**Trypanosoma cruzi TCDM_07252 Coatomer beta subunit [V5DB39]**

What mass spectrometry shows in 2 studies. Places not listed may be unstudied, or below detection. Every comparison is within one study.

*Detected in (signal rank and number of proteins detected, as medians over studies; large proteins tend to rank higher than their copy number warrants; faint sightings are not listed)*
cultured cells (Trypanosoma cruzi with Rattus norvegicus): #1100 of 3100 (1 study)
cultured cells: #1500 of 3400 (2 studies, 1100 to 1900)

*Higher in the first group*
Trypanosoma cruzi Sylvio X10 cell culture-derived trypomastigotes from infected H9-C2 cardiomyocyte cultures vs Trypanosoma cruzi Sylvio X10 epimastigotes from axenic culture; cell-derived trypomastigotes vs epimastigotes: 1.4-fold (n=4)

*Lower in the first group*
Trypanosoma cruzi Sylvio X10 metacyclic trypomastigotes purified from culture vs Trypanosoma cruzi Sylvio X10 epimastigotes from axenic culture; metacyclic trypomastigotes vs epimastigotes: 1.7-fold (n=4)